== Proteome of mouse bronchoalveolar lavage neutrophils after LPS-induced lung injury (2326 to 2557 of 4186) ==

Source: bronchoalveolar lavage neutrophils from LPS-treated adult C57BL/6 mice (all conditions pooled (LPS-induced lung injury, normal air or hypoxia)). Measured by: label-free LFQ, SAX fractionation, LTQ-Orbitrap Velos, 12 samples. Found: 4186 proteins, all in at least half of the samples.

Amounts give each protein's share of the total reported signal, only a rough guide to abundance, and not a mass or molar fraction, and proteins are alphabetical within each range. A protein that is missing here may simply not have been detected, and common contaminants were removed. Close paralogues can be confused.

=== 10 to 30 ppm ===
Aladin (Aaas) [P58742]; ATP-binding cassette sub-family B member 10, mitochondrial (Abcb10) [Q9JI39]; Iron-sulfur clusters transporter ABCB7, mitochondrial (Abcb7) [Q61102]; Disintegrin and metalloproteinase domain-containing protein 17 (Adam17) [Q9Z0F8]; Adhesion G protein-coupled receptor G3 (Adgrg3) [Q8R0T6]; ADP-ribosylhydrolase ARH3 (Adprs) [Q8CG72]; ATPase family gene 2 protein homolog A (Afg2a) [Q3UMC0]; Aflatoxin B1 aldehyde reductase member 2 (Akr7a2) [Q8CG76]; Dolichyl-phosphate beta-glucosyltransferase (Alg5) [Q9DB25]; Serine/threonine-protein phosphatase 6 regulatory ankyrin repeat subunit A (Ankrd28) [Q505D1]; Ankyrin repeat and SAM domain-containing protein 1A (Anks1a) [P59672]; Methylthioribulose-1-phosphate dehydratase (Apip) [Q9WVQ5]; Aquaporin-5 (Aqp5) [Q9WTY4]; Serine/threonine-protein kinase A-Raf (Araf) [P04627]; ADP-ribosylation factor-like protein 3 (Arl3) [Q9WUL7]; Set1/Ash2 histone methyltransferase complex subunit ASH2 (Ash2l) [Q91X20]; V-type proton ATPase 116 kDa subunit a 2 (Atp6v0a2) [P15920]; Transcriptional regulator ATRX (Atrx) [Q61687]; Bcl-2-related protein A1 (Bcl2a1) [Q07440]; BolA-like protein 2 (Bola2) [Q8BGS2]; Calcium/calmodulin-dependent protein kinase type 1 (Camk1) [Q91YS8]; Cerebral cavernous malformations protein 2 homolog (Ccm2) [Q8K2Y9]; Myeloid cell surface antigen CD33 (Cd33) [Q63994]; Parafibromin (Cdc73) [Q8JZM7]; CDP-diacylglycerol--inositol 3-phosphatidyltransferase (Cdipt) [Q8VDP6]; Centromere protein C (Cenpc) [P49452]; Carboxylesterase 1C (Ces1c) [P23953]; MICOS complex subunit Mic19 (Chchd3) [Q9CRB9].
Calcium homeostasis endoplasmic reticulum protein (Cherp) [Q8CGZ0]; Charged multivesicular body protein 1B1 (Chmp1b1) [Q99LU0]; CKLF-like MARVEL transmembrane domain-containing protein 7 (Cmtm7) [Q9ESD6]; Conserved oligomeric Golgi complex subunit 1 (Cog1) [Q9Z160]; COMM domain-containing protein 9 (Commd9) [Q8K2Q0]; COP9 signalosome complex subunit 8 (Cops8) [Q8VBV7]; Carboxypeptidase Q (Cpq) [Q9WVJ3]; Cleavage and polyadenylation specificity factor subunit 3 (Cpsf3) [Q9QXK7]; Protein disulfide isomerase Creld2 (Creld2) [Q9CYA0]; Di-N-acetylchitobiase (Ctbs) [Q8R242]; Beta-catenin-like protein 1 (Ctnnbl1) [Q9CWL8]; CWF19-like protein 1 (Cwf19l1) [Q8CI33]; Dynactin subunit 3 (Dctn3) [Q9Z0Y1]; DENN domain-containing protein 3 (Dennd3) [A2RT67]; DENN domain-containing protein 5A (Dennd5a) [Q6PAL8]; DNA fragmentation factor subunit alpha (Dffa) [O54786]; Diacylglycerol kinase gamma (Dgkg) [Q91WG7]; Dehydrogenase/reductase SDR family member 11 (Dhrs11) [Q3U0B3]; Pre-mRNA-splicing factor ATP-dependent RNA helicase DHX16 (Dhx16) [G3X8X0]; ATP-dependent RNA helicase DHX58 (Dhx58) [Q99J87]; Disks large-associated protein 4 (Dlgap4) [B1AZP2]; DNA methyltransferase 1-associated protein 1 (Dmap1) [Q9JI44]; Developmentally-regulated GTP-binding protein 2 (Drg2) [Q9QXB9]; Dynein light chain Tctex-type 1 (Dynlt1) [P51807]; Delta(3,5)-Delta(2,4)-dienoyl-CoA isomerase, mitochondrial (Ech1) [O35459]; Translation initiation factor eIF2B subunit gamma (Eif2b3) [B1AUN2]; Translation initiation factor eIF2B subunit delta (Eif2b4) [Q61749]; EARP and GARP complex-interacting protein 1 (Eipr1) [Q8K0G5].
Elongator complex protein 1 (Elp1) [Q7TT37]; ER membrane protein complex subunit 2 (Emc2) [Q9CRD2]; ER membrane protein complex subunit 3 (Emc3) [Q99KI3]; Enolase-phosphatase E1 (Enoph1) [Q8BGB7]; Enhancer of rudimentary homolog (Erh) [P84089]; Exosome complex component RRP46 (Exosc5) [Q9CRA8]; Coagulation factor V (F5) [O88783]; Fatty acid-binding protein 5 (Fabp5) [Q05816]; Fc gamma receptor III (Fcgr3) [Q9ES92]; FYVE, RhoGEF and PH domain-containing protein 4 (Fgd4) [Q91ZT5]; Protein farnesyltransferase/geranylgeranyltransferase type-1 subunit alpha (Fnta) [Q61239]; Galactocerebrosidase (Galc) [P54818]; Ganglioside-induced differentiation-associated protein 2 (Gdap2) [Q9DBL2]; Alpha-galactosidase A (Gla) [P51569]; Mannose-1-phosphate guanylyltransferase regulatory subunit alpha (Gmppa) [Q922H4]; GMP reductase 2 (Gmpr2) [Q99L27]; Golgi reassembly-stacking protein 2 (Gorasp2) [Q99JX3]; Isocitrate dehydrogenase [NAD] subunit gamma 1, mitochondrial (Idh3g) [P70404]; Immediate early response 3-interacting protein 1 (Ier3ip1) [Q9CR20]; Cation-independent mannose-6-phosphate receptor (Igf2r) [Q07113]; IKAROS family zinc finger 1 (Ikzf1) [Q3UQ33]; Interleukin-1 alpha (Il1a) [P01582]; Interleukin-1 receptor accessory protein (Il1rap) [Q61730]; Inositol 1,4,5-triphosphate receptor associated 2 (Irag2) [Q60664]; Interferon regulatory factor 3 (Irf3) [P70671]; Pre-mRNA-splicing factor ISY1 homolog (Isy1) [Q69ZQ2]; E3 ubiquitin-protein ligase Itchy (Itch) [Q8C863]; Integrin beta-3 (Itgb3) [O54890].
Isovaleryl-CoA dehydrogenase, mitochondrial (Ivd) [Q9JHI5]; Uncharacterized protein KIAA2013 (Kiaa2013) [Q91X21]; Kinesin-like protein KIF1B (Kif1b) [Q60575]; N-lysine methyltransferase KMT5A (Kmt5a) [Q2YDW7]; DNA ligase 1 (Lig1) [P37913]; VIP36-like protein (Lman2l) [P59481]; Acyl-CoA:lysophosphatidylglycerol acyltransferase 1 (Lpgat1) [Q91YX5]; Alpha-2-macroglobulin receptor-associated protein (Lrpap1) [P55302]; Leucine-rich repeat-containing protein 40 (Lrrc40) [Q9CRC8]; Protein LZIC (Lzic) [Q8K3C3]; Transcription factor MafF (Maff) [O54791]; Mitogen-activated protein kinase kinase kinase 3 (Map3k3) [Q61084]; Mitogen-activated protein kinase kinase kinase kinase 4 (Map4k4) [P97820]; S-adenosylmethionine synthase isoform type-2 (Mat2a) [Q3THS6]; Magnesium-dependent phosphatase 1 (Mdp1) [Q9D967]; Migration and invasion enhancer 1 (Mien1) [Q9CQ86]; Mesoderm induction early response protein 1 (Mier1) [Q5UAK0]; Protein MON2 homolog (Mon2) [Q80TL7]; Mannose-P-dolichol utilization defect 1 protein (Mpdu1) [Q9R0Q9]; Metallophosphoesterase 1 (Mppe1) [Q80XL7]; Phosphatidylinositol-3,5-bisphosphate 3-phosphatase MTMR6 (Mtmr6) [Q8VE11]; Myotubularin-related protein 9 (Mtmr9) [Q9Z2D0]; Serine/threonine-protein kinase mTOR (Mtor) [Q9JLN9]; Myeloid-derived growth factor (Mydgf) [Q9CPT4]; N-alpha-acetyltransferase 10 (Naa10) [Q9QY36]; Alpha-N-acetylgalactosaminidase (Naga) [Q9QWR8]; N-acetyl-D-glucosamine kinase (Nagk) [Q9QZ08]; BOS complex subunit NCLN (Ncln) [Q8VCM8].
NADH dehydrogenase [ubiquinone] iron-sulfur protein 3, mitochondrial (Ndufs3) [Q9DCT2]; NADH dehydrogenase [ubiquinone] iron-sulfur protein 4, mitochondrial (Ndufs4) [Q9CXZ1]; NADH:ubiquinone oxidoreductase core subunit V3 (Ndufv3) [Q3U422]; E3 ubiquitin-protein ligase NEDD4 (Nedd4) [P46935]; Enhancer of filamentation 1 (Nedd9) [O35177]; Nuclear factor of activated T-cells, cytoplasmic 1 (Nfatc1) [O88942]; Protein NipSnap homolog 3B (Nipsnap3b) [Q9CQE1]; U8 snoRNA-decapping enzyme (Nudt16) [Q6P3D0]; ADP-sugar pyrophosphatase (Nudt5) [Q9JKX6]; Protein numb homolog (Numb) [Q9QZS3]; Nuclear pore complex protein Nup160 (Nup160) [Q9Z0W3]; Olfactomedin-like protein 2B (Olfml2b) [Q3V1G4]; Oxysterol-binding protein-related protein 11 (Osbpl11) [Q8CI95]; Oxysterol-binding protein-related protein 2 (Osbpl2) [Q8BX94]; Oxysterol-binding protein (Osbpl7) [A2A716]; Platelet-activating factor acetylhydrolase 2, cytoplasmic (Pafah2) [Q8VDG7]; Peroxisomal N(1)-acetyl-spermine/spermidine oxidase (Paox) [Q8C0L6]; Protein mono-ADP-ribosyltransferase PARP4 (Parp4) [E9PYK3]; Protein mono-ADP-ribosyltransferase PARP9 (Parp9) [Q8CAS9]; Pre-B-cell leukemia transcription factor-interacting protein 1 (Pbxip1) [Q3TVI8]; Proliferating cell nuclear antigen (Pcna) [P17918]; Phosphatidylcholine transfer protein (Pctp) [P53808]; Prenylcysteine oxidase 1-like (Pcyox1l) [Q8C7K6]; Xaa-Pro dipeptidase (Pepd) [Q11136]; PITH domain-containing protein 1 (Pithd1) [Q8BWR2]; Serine/threonine-protein kinase N2 (Pkn2) [Q8BWW9]; Urokinase-type plasminogen activator (Plau) [P06869]; Phospholipase D1 (Pld1) [Q9Z280].
Pleckstrin homology domain-containing family A member 2 (Plekha2) [Q9ERS5]; GDP-fucose protein O-fucosyltransferase 1 (Pofut1) [Q91ZW2]; DNA polymerase delta catalytic subunit (Pold1) [P52431]; DNA-directed RNA polymerase II subunit RPB3 (Polr2c) [P97760]; DNA-directed RNA polymerases I, II, and III subunit RPABC1 (Polr2e) [Q80UW8]; DNA-directed RNA polymerase II subunit RPB7 (Polr2g) [P62488]; Inorganic pyrophosphatase 2, mitochondrial (Ppa2) [Q91VM9]; Peptidyl-prolyl cis-trans isomerase-like 4 (Ppil4) [Q9CXG3]; Phostensin (Ppp1r18) [Q8BQ30]; Nuclear inhibitor of protein phosphatase 1 (Ppp1r8) [Q8R3G1]; Serine/threonine-protein phosphatase 2A 65 kDa regulatory subunit A beta isoform (Ppp2r1b) [Q7TNP2]; Serine/threonine-protein phosphatase 2A 56 kDa regulatory subunit epsilon isoform (Ppp2r5e) [Q61151]; cAMP-dependent protein kinase catalytic subunit alpha (Prkaca) [P05132]; Serine/threonine-protein kinase PRP4 homolog (Prp4k) [Q61136]; U4/U6 small nuclear ribonucleoprotein Prp31 (Prpf31) [Q8CCF0]; Pre-mRNA-splicing factor 38B (Prpf38b) [Q80SY5]; Periodic tryptophan protein 1 homolog (Pwp1) [Q99LL5]; Ester hydrolase C11orf54 homolog (Q91V76); KH domain-containing RNA-binding protein QKI (Qki) [Q9QYS9]; Geranylgeranyl transferase type-2 subunit alpha (Rabggta) [Q9JHK4]; RAS guanyl-releasing protein 4 (Rasgrp4) [Q8BTM9]; Retinoblastoma-associated protein (Rb1) [P13405]; Ribokinase (Rbks) [Q8R1Q9]; RNA-binding protein 14 (Rbm14) [Q8C2Q3]; RNA-binding protein 15 (Rbm15) [Q0VBL3]; RNA-binding protein 26 (Rbm26) [Q6NZN0]; RNA-binding protein 27 (Rbm27) [Q5SFM8]; Recombining binding protein suppressor of hairless (Rbpj) [P31266].
REST corepressor 1 (Rcor1) [Q8CFE3]; Retinol dehydrogenase 11 (Rdh11) [Q9QYF1]; Replication factor C subunit 3 (Rfc3) [Q8R323]; Regulator of microtubule dynamics protein 1 (Rmdn1) [Q9DCV4]; E3 ubiquitin-protein ligase RNF149 (Rnf149) [Q3U2C5]; Remodeling and spacing factor 1 (Rsf1) [E9PWW9]; Histone deacetylase complex subunit SAP18 (Sap18) [O55128]; Protein strawberry notch homolog 1 (Sbno1) [Q689Z5]; Secernin-2 (Scrn2) [Q8VCA8]; Thioredoxin reductase-like selenoprotein T (Selenot) [P62342]; Small glutamine-rich tetratricopeptide repeat-containing protein alpha (Sgta) [Q8BJU0]; SHC-transforming protein 1 (Shc1) [P98083]; Solute carrier family 15 member 3 (Slc15a3) [Q8BPX9]; Zinc transporter ZIP11 (Slc39a11) [Q8BWY7]; Solute carrier organic anion transporter family member 4C1 (Slco4c1) [Q8BGD4]; Schlafen family member 2 (Slfn2) [Q9Z0I6]; Mothers against decapentaplegic homolog 2 (Smad2) [Q62432]; SWI/SNF-related matrix-associated actin-dependent regulator of chromatin subfamily B member 1 (Smarcb1) [Q9Z0H3]; Spermine synthase (Sms) [P97355]; Sorting nexin-20 (Snx20) [Q9D2Y5]; Sorting nexin-9 (Snx9) [Q91VH2]; Protein SON (Son) [Q9QX47]; Son of sevenless homolog 2 (Sos2) [Q02384]; Signal recognition particle 14 kDa protein (Srp14) [P16254]; Serine/arginine-rich splicing factor 6 (Srsf6) [Q3TWW8]; Single-stranded DNA-binding protein, mitochondrial (Ssbp1) [Q9CYR0]; CMP-N-acetylneuraminate-beta-galactosamide-alpha-2,3-sialyltransferase 1 (St3gal1) [P54751]; Dolichyl-diphosphooligosaccharide--protein glycosyltransferase subunit STT3A (Stt3a) [P46978].
TBC1 domain family member 13 (Tbc1d13) [Q8R3D1]; Transducin beta-like protein 2 (Tbl2) [Q9R099]; Tuftelin-interacting protein 11 (Tfip11) [Q9ERA6]; THO complex subunit 5 homolog (Thoc5) [Q8BKT7]; THO complex subunit 6 homolog (Thoc6) [Q5U4D9]; Calcium load-activated calcium channel (Tmco1) [Q921L3]; Transmembrane protein 205 (Tmem205) [Q91XE8]; Torsin-1A (Tor1a) [Q9ER39]; Torsin-4A (Tor4a) [Q8BH02]; TraB domain-containing protein (Trabd) [Q99JY4]; Trafficking protein particle complex subunit 6B (Trappc6b) [Q9D289]; Tripartite motif-containing protein 30A (Trim30a) [P15533]; E3 ubiquitin-protein ligase TRIM33 (Trim33) [Q99PP7]; Tetratricopeptide repeat protein 38 (Ttc38) [A3KMP2]; Tubulin alpha-8 chain (Tuba8) [Q9JJZ2]; Ubiquitin-associated and SH3 domain-containing protein A (Ubash3a) [Q3V3E1]; Ubiquitin-fold modifier-conjugating enzyme 1 (Ufc1) [Q9CR09]; Ubiquitin recognition factor in ER-associated degradation protein 1 (Ufd1) [P70362]; Ubiquitin-fold modifier 1 (Ufm1) [P61961]; Uroporphyrinogen decarboxylase (Urod) [P70697]; Ubiquitin carboxyl-terminal hydrolase 12 (Usp12) [Q9D9M2]; Vesicle-associated membrane protein 7 (Vamp7) [P70280]; Protein virilizer homolog (Virma) [A2AIV2]; Vacuolar protein sorting-associated protein 16 homolog (Vps16) [Q920Q4]; Vam6/Vps39-like protein (Vps39) [Q8R5L3]; Vacuolar protein sorting-associated protein 45 (Vps45) [P97390]; Vacuolar protein sorting-associated protein 52 homolog (Vps52) [Q8C754]; WASH complex subunit 2 (Washc2) [Q6PGL7].
WD repeat-containing protein 7 (Wdr7) [Q920I9]; Exportin-4 (Xpo4) [Q9ESJ0]; YTH domain-containing family protein 3 (Ythdf3) [Q8BYK6]; Transcriptional repressor protein YY1 (Yy1) [Q00899]; BUB3-interacting and GLEBS motif-containing protein ZNF207 (Znf207) [Q9JMD0]; Zinc finger protein 638 (Znf638) [Q61464]; NFX1-type zinc finger-containing protein 1 (Znfx1) [Q8R151]; Centromere/kinetochore protein zw10 homolog (Zw10) [O54692].